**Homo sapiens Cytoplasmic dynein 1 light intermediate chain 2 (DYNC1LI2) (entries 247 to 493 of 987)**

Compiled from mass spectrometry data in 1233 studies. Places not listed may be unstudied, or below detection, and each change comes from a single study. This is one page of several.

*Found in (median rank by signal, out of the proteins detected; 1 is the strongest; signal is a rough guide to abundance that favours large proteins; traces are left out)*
- HCT-15 cells [#1300 of 5900 (2 studies, 1200 to 1400)]
- A549-ACE2 cells (Homo sapiens with Severe acute respiratory syndrome coronavirus 2) [#1300 of 5700 (3 studies, 1100 to 2000)]
- prostate cancer organoids [#1400 of 7100 (1 study)]
- bone marrow mesenchymal progenitor cells [#980 of 3500 (1 study)]
- BT-549 cells [#1300 of 5900 (4 studies, 910 to 1500)]
- NCI-H838 cells [#940 of 3100 (1 study)]
- HFFF-TERT fibroblasts (Homo sapiens with Vaccinia virus) [#1400 of 6900 (2 studies, 1200 to 1600)]
- GSC456 glioblastoma stem cells [#1400 of 7000 (1 study)]
- adrenal medulla [#830 of 2400 (1 study)]
- SNU-C5 cells (Homo sapiens with Escherichia coli) [#1600 of 9100 (1 study)]
- retinal pigment epithelium [#1400 of 7100 (1 study)]
- BT40 cells [#1200 of 4600 (1 study)]
- EBC-1 cells [#1200 of 5000 (2 studies, 1100 to 1300)]
- brain microvascular endothelial cells [#1200 of 4900 (5 studies, 970 to 1400)]
- femoral artery [#1000 of 3600 (1 study)]
- NBL-S cells [#1100 of 3900 (1 study)]
- right atrium [#1200 of 5200 (2 studies, 1000 to 1400)]
- anterior lens capsule [#1300 of 5500 (1 study)]
- iPSC-derived neural stem cells [#660 of 1500 (1 study)]
- RD cells [#1500 of 7700 (2 studies, 1000 to 2000)]
- A549-ACE2 cells [#1300 of 5700 (3 studies, 1300 to 2000)]
- Calu-3 cells [#1500 of 7400 (2 studies, 1300 to 1700)]
- HPNE cells [#1200 of 4900 (1 study)]
- cardiac fibroblasts [#980 of 3200 (2 studies, 930 to 1000)]
- thoracic aorta [#1400 of 6800 (1 study)]
- exocrine pancreas [#1300 of 5800 (2 studies, 660 to 2000)]
- mesangial cells [#1400 of 6800 (1 study)]
- trigeminal ganglion [#840 of 2300 (1 study)]
- iPSC-derived neural stem cells (Homo sapiens with Dengue virus) [#680 of 1500 (1 study)]
- PC-3 cells [#1300 of 5800 (10 studies, middle half 1200 to 2000)]
- A549-hACE2 cells [#1400 of 6700 (1 study)]
- SCC13 cells [#1200 of 4400 (1 study)]
- Caco-2 cells [#1300 of 5200 (5 studies, 1200 to 1700)]
- giant cell tumor of bone cells [#1500 of 7000 (1 study)]
- Panc-1 cells [#1300 of 5600 (8 studies, middle half 1100 to 1400)]
- SW620 cells [#1400 of 6700 (4 studies, 1300 to 1700)]
- Hs68 cells [#600 of 1200 (1 study)]
- LN-229 cells [#790 of 2000 (2 studies, 430 to 1100)]
- A549-hACE2 cells (Homo sapiens with Severe acute respiratory syndrome coronavirus 2) [#1500 of 6700 (1 study)]
- colon [#1200 of 4300 (8 studies, middle half 1100 to 1500)]
- cancer-associated fibroblasts [#1500 of 6700 (2 studies, 1300 to 1600)]
- HFF-1 cells [#1200 of 4700 (4 studies, 780 to 1400)]
- LS180 cells [#1900 of 11000 (1 study)]
- keratinocytes [#1100 of 4100 (6 studies, 520 to 1400)]
- breast [#1400 of 5900 (3 studies, 1100 to 1700)]
- HUVEC-CS cells [#1400 of 5900 (1 study)]
- SNU-387 cells [#1400 of 6300 (2 studies, 1100 to 1800)]
- OV81.2 cells [#1500 of 7200 (1 study)]
- SKOV3-IP1 cells [#1400 of 6300 (1 study)]
- brown adipocytes [#1000 of 3100 (1 study)]
- kidney tubules [#1300 of 5000 (1 study)]
- HCC827 cells [#1200 of 4500 (2 studies, 570 to 1900)]
- left atrium [#1300 of 5300 (1 study)]
- olfactory neuroepithelial cells [#990 of 2900 (1 study)]
- KYSE-270 cells [#1700 of 8300 (1 study)]
- A2780 cells [#1400 of 6100 (4 studies, 650 to 2000)]
- choroid plexus organoids [#1500 of 6300 (1 study)]
- JHOC-5 cells [#1500 of 6900 (2 studies, 1400 to 1700)]
- astrocytes (Homo sapiens with Severe acute respiratory syndrome coronavirus 2) [#1400 of 5600 (1 study)]
- tear fluid [#1000 of 3100 (3 studies, 690 to 1100)]
- metastatic pancreatic ductal adenocarcinoma tumor [#1600 of 7000 (1 study)]
- cerebellum [#1100 of 3700 (5 studies, 380 to 1400)]
- Ishikawa cells [#1400 of 5400 (2 studies, 510 to 2200)]
- H441 cells [#1600 of 7600 (3 studies, 1100 to 1900)]
- N/TERT keratinocytes [#1300 of 4700 (1 study)]
- spleen [#1100 of 3200 (1 study)]
- stem cell-derived cardiomyocyte aggregates [#1200 of 4000 (1 study)]
- LM2 cells [#1600 of 7400 (1 study)]
- jejunal enterocytes [#1500 of 6200 (1 study)]
- iris [#1000 of 2800 (1 study)]
- cerebellar cortex [#740 of 1500 (1 study)]
- A549 cells (Homo sapiens with Influenza A virus) [#1600 of 7100 (4 studies, 1200 to 2000)]
- 786-O cells [#770 of 1600 (1 study)]
- fibroblastic foci [#1000 of 2700 (1 study)]
- intrahepatic cholangiocarcinoma cell lines [#990 of 2700 (1 study)]
- SW1463 cells [#1800 of 8600 (1 study)]
- HAP1 cells [#1600 of 7100 (11 studies, middle half 1400 to 2000)]
- BJ fibroblasts [#970 of 2500 (1 study)]
- stem cell-derived cerebral organoids [#1500 of 5600 (1 study)]
- MDA-MB-468 cells [#1500 of 5600 (5 studies, 920 to 2100)]
- skin organoid epidermis [#1600 of 7100 (1 study)]
- thyroid gland [#1300 of 4100 (2 studies, 1100 to 1400)]
- HepG2 cells [#1500 of 5800 (21 studies, middle half 1300 to 1600)]
- BEAS-2B cells [#1400 of 5100 (2 studies, 1200 to 1600)]
- ABC-1 cells [#1100 of 3300 (1 study)]
- 451Lu cells [#1200 of 4000 (1 study)]
- HGEK-16 gingival keratinocytes [#1100 of 3100 (1 study)]
- H1975 cells [#1100 of 3000 (1 study)]
- UPMM3 cells [#1100 of 3200 (1 study)]
- SW480 cells [#1600 of 6700 (8 studies, middle half 1500 to 1900)]
- HGEK-16 gingival keratinocytes (Homo sapiens with Aggregatibacter aphrophilus) [#1100 of 3300 (1 study)]
- hCMEC/D3 cells [#1500 of 5500 (2 studies, 1200 to 1700)]
- interventricular septum [#1500 of 5400 (1 study)]
- T-REx-293 cells [#1700 of 7100 (2 studies, 1600 to 1700)]
- NCI-H1975 cells [#1500 of 5500 (2 studies, 1100 to 1900)]
- HCC1937 cells [#1300 of 4100 (1 study)]
- A549 cells (Homo sapiens with Human adenovirus C serotype 5) [#1500 of 5600 (1 study)]
- prostate tumor xenograft [#770 of 1500 (1 study)]
- colorectal tumor [#1300 of 4000 (5 studies, 1000 to 1700)]
- lung [#1100 of 3200 (10 studies, middle half 940 to 1300)]
- honeycomb cyst airway [#1200 of 3500 (1 study)]
- astrocytes (Homo sapiens with Human immunodeficiency virus 1 with Severe acute respiratory syndrome coronavirus 2) [#1500 of 5600 (1 study)]
- MelJuSo cells [#1600 of 6700 (1 study)]
- adrenal gland [#1600 of 6300 (3 studies, 1100 to 1700)]
- DAOY cells [#1600 of 5900 (2 studies, 1300 to 1800)]
- UM-UC-3 cells [#1300 of 4100 (2 studies, 1200 to 1400)]
- LN-18 cells [#960 of 2300 (1 study)]
- H226 cells [#1100 of 3100 (1 study)]
- pancreatic ductal adenocarcinoma xenograft (Homo sapiens with Mus musculus) [#1100 of 2800 (1 study)]
- HFF-1 cells (Homo sapiens with Human betaherpesvirus 5) [#1400 of 5100 (1 study)]
- HCA2 fibroblasts [#900 of 2000 (1 study)]
- CHLA-266 cells [#1100 of 2700 (1 study)]
- jejunal enteroids [#1700 of 6700 (1 study)]
- ileal surface epithelium [#660 of 1100 (1 study)]
- visceral adipose tissue [#1000 of 2400 (2 studies, 980 to 1000)]
- pancreatic neuroendocrine neoplasm [#1700 of 7000 (1 study)]
- WM-266-4 cells [#1000 of 2500 (1 study)]
- cytotrophoblast progenitor cells [#1100 of 2900 (1 study)]
- A431/CCKBR cells [#1200 of 3500 (1 study)]
- SW480 and SW620 cells [#1200 of 3700 (1 study)]
- RPE1 cells [#1300 of 3800 (4 studies, 940 to 2000)]
- left ventricle [#1500 of 5000 (5 studies, 1200 to 1900)]
- OKF6/TERT1 cells [#1300 of 4100 (1 study)]
- SUM159PT cells [#1500 of 5600 (5 studies, 1000 to 2000)]
- DLD-1 cells [#1300 of 3800 (9 studies, middle half 1100 to 1600)]
- ileum [#1200 of 3500 (1 study)]
- oral squamous cell carcinoma [#1400 of 4600 (1 study)]
- iPSC-derived cardiac cells [#1700 of 6800 (1 study)]
- colorectal adenoma [#1500 of 5200 (2 studies, 980 to 2000)]
- Capan-2 cells [#1300 of 3700 (2 studies, 1100 to 1400)]
- gingival crevicular fluid (Homo sapiens with microbial community) [#1000 of 2500 (1 study)]
- granulosa cells [#1300 of 4000 (4 studies, 1000 to 2100)]
- epithelial cells [#1100 of 2900 (1 study)]
- A431 cells [#1600 of 6200 (4 studies, 1300 to 4700)]
- CHME3 cells [#1300 of 3800 (1 study)]
- HLE-B3 cells [#1400 of 4600 (1 study)]
- KM12C cells [#1700 of 6800 (1 study)]
- A549 cells (Homo sapiens with Severe acute respiratory syndrome coronavirus 2) [#1300 of 4100 (4 studies, 1000 to 1900)]
- skin [#1300 of 3700 (7 studies, 980 to 1800)]
- endometrial stromal cells [#750 of 1300 (1 study)]
- alveolar type 2 epithelial cells [#1100 of 2600 (1 study)]
- infrarenal aorta [#1000 of 2300 (1 study)]
- MCF10A cells [#1400 of 4500 (10 studies, middle half 1300 to 1700)]
- Ewing sarcoma xenograft tumors (Homo sapiens with Mus musculus) [#1600 of 5600 (1 study)]
- ES-2 cells [#1500 of 4800 (1 study)]
- KM12SM cells [#1700 of 6700 (1 study)]
- H1792 cells [#1100 of 2900 (1 study)]
- U251 cells [#1600 of 5400 (3 studies, 860 to 2000)]
- glomerulus [#920 of 1800 (4 studies, 830 to 1100)]
- HT-1080 cells [#1500 of 5000 (5 studies, 1300 to 2500)]
- HGEK-16 gingival keratinocytes (Homo sapiens with Aggregatibacter actinomycetemcomitans) [#1200 of 3300 (1 study)]
- PC-3 and PC-3M cells [#1100 of 2600 (1 study)]
- medulloblastoma tumor [#2000 of 8300 (1 study)]
- cultured cancer cells [#2000 of 8300 (1 study)]
- placental villi [#1200 of 3200 (1 study)]
- right atrial appendage [#1400 of 3900 (1 study)]
- prefrontal cortex [#880 of 1600 (3 studies, 660 to 1000)]
- iPSC-derived endothelial cells [#1800 of 6700 (1 study)]
- induced pluripotent stem cells [#1900 of 7300 (18 studies, middle half 1500 to 2200)]
- PSN1 cells [#2000 of 8900 (1 study)]
- U2OS cells [#1700 of 5900 (16 studies, middle half 1300 to 1900)]
- UPMD2 cells [#1200 of 3200 (1 study)]
- sperm [#1300 of 3600 (4 studies, 430 to 2200)]
- CaOV3 cells [#1500 of 5000 (1 study)]
- ovarian tumor [#1900 of 7300 (3 studies, 1400 to 2300)]
- head and neck squamous cell carcinoma tumor [#2100 of 9200 (1 study)]
- LS174T cells [#1500 of 4700 (2 studies, 920 to 2100)]
- prostate cancer cells [#2000 of 8400 (2 studies, 1800 to 2200)]
- KM12L4a cells [#1600 of 5600 (1 study)]
- RPTEC/TERT1 cells [#1300 of 3300 (2 studies, 990 to 1500)]
- IMR-90 cells [#1900 of 7500 (1 study)]
- HGEK-16 gingival keratinocytes (Homo sapiens with Aggregatibacter aphrophilus with Aggregatibacter actinomycetemcomitans) [#1300 of 3300 (1 study)]
- Huh1 cells [#1700 of 5900 (2 studies, 1400 to 2000)]
- endometrium [#1400 of 4000 (1 study)]
- A1847 cells [#1500 of 4400 (1 study)]
- lymphoma cell lines [#2100 of 9100 (1 study)]
- medulla oblongata [#1200 of 2900 (1 study)]
- embryonic stem cells [#1900 of 7200 (5 studies, 1800 to 3200)]
- placental villi (Homo sapiens with Zika virus) [#1300 of 3200 (1 study)]
- SK-N-SH cells (Homo sapiens with West Nile virus) [#1300 of 3200 (1 study)]
- WM239A cells [#1900 of 7200 (1 study)]
- patient-derived tumoroids [#1800 of 6600 (1 study)]
- RERF-LC-KJ cells [#1300 of 3300 (1 study)]
- menstrual blood-derived mesenchymal stem cells [#800 of 1300 (1 study)]
- Merkel cell carcinoma xenograft tumor (Homo sapiens with Mus musculus) [#2300 of 11000 (1 study)]
- urinary bladder [#1200 of 3100 (2 studies, 1100 to 1400)]
- QH cells [#1300 of 3500 (1 study)]
- kidney tubulointerstitium [#1900 of 6800 (1 study)]
- SK-N-SH cells (Homo sapiens with Japanese encephalitis virus) [#1300 of 3200 (1 study)]
- trophectoderm stem cells [#1200 of 3000 (1 study)]
- A549 cells (Homo sapiens with Influenza B virus) [#1700 of 5300 (1 study)]
- 92-1 cells [#1200 of 2900 (1 study)]
- kidney organoids [#1400 of 3800 (2 studies, 1400 to 1500)]
- left atrial appendage [#1100 of 2200 (1 study)]
- cartilage chondrocytes [#1300 of 3100 (1 study)]
- jejunal mucosa [#1800 of 6400 (1 study)]
- monocyte-derived macrophages [#1700 of 5700 (6 studies, 1000 to 2700)]
- amnion [#1100 of 2100 (1 study)]
- SU-DIPGXIII cells [#1200 of 2600 (1 study)]
- tumor pericytes [#1700 of 5600 (1 study)]
- iPSC-derived cardiomyocytes [#1800 of 6000 (7 studies, 1100 to 2300)]
- podocytes [#1200 of 2700 (2 studies, 860 to 1500)]
- cortical neurons [#1100 of 2200 (1 study)]
- GP2d cells [#1800 of 6200 (1 study)]
- meningioma [#930 of 1600 (2 studies, 620 to 1300)]
- ovary [#1400 of 3600 (2 studies, 1200 to 1600)]
- RPMI-8226 cells [#1800 of 6200 (2 studies, 490 to 3200)]
- ERα-CALUX cells [#1600 of 4700 (1 study)]
- MDA-MB-415 cells [#1500 of 4000 (1 study)]
- prostate tumor orthograft (Homo sapiens with Mus musculus) [#1300 of 3000 (1 study)]
- MCF7-TR cells [#1300 of 3100 (1 study)]
- H4 neuroglioma cells [#1400 of 3500 (1 study)]
- Panc 10.05 cells [#1700 of 5500 (1 study)]
- pancreatic stroma [#1700 of 5300 (1 study)]
- temporal artery [#1500 of 4200 (1 study)]
- gastric cancer cell lines [#2100 of 7500 (1 study)]
- right ventricle myocardium [#1200 of 2600 (1 study)]
- MDA-MB-231 cells [#1600 of 4600 (36 studies, middle half 1300 to 1800)]
- THP-1 cells [#1800 of 5900 (12 studies, middle half 1300 to 2600)]
- SK-N-SH cells [#1400 of 3300 (1 study)]
- esophagus [#1400 of 3400 (5 studies, 930 to 1800)]
- HT-29 cells [#2000 of 7100 (6 studies, 1100 to 2300)]
- SK-N-BE(2) cells (Homo sapiens with Human alphaherpesvirus 3) [#1800 of 5600 (1 study)]
- entorhinal cortex [#1700 of 4800 (1 study)]
- heart left ventricle [#1800 of 5500 (3 studies, 1200 to 1900)]
- SUIT-2.028 cells [#1000 of 1700 (1 study)]
- AsPC-1 cells [#1500 of 4000 (3 studies, 1400 to 1700)]
- ovarian carcinoma [#1600 of 4400 (1 study)]
- iPSC-derived podocytes [#1400 of 3400 (1 study)]
- adipose-derived stem cells [#1400 of 3100 (1 study)]
- MCF-7 cells [#1700 of 4800 (28 studies, middle half 1400 to 2300)]
- neuroblastoma cells [#1500 of 3800 (1 study)]
- ACH-3P cells [#1200 of 2600 (1 study)]
- RKO cells [#1800 of 5200 (9 studies, middle half 1600 to 1800)]
- nasal epithelium ALI culture [#1600 of 4300 (1 study)]
- HCT116 cells [#1900 of 5800 (27 studies, middle half 1600 to 2000)]
- left ventricle myocardium [#1300 of 2700 (1 study)]
- iPSC-derived cardiomyocyte differentiation culture [#1600 of 4400 (1 study)]
- Hs 766T cells [#1300 of 2700 (1 study)]
- BeWo b30 cells [#1600 of 4000 (1 study)]
- hTERT-BJ-5ta fibroblasts [#1200 of 2300 (1 study)]
- OPM-2 cells [#2200 of 8100 (1 study)]
- HPAC cells [#1600 of 4300 (2 studies, 1400 to 1900)]
- colon organoids [#1500 of 3300 (3 studies, 700 to 1600)]
- Caki-1 cells [#1300 of 2800 (2 studies, 820 to 1800)]
- HEK293 cells [#2000 of 6100 (41 studies, middle half 1600 to 2300)]
- Hs 578T cells [#1900 of 5600 (2 studies, 1700 to 2100)]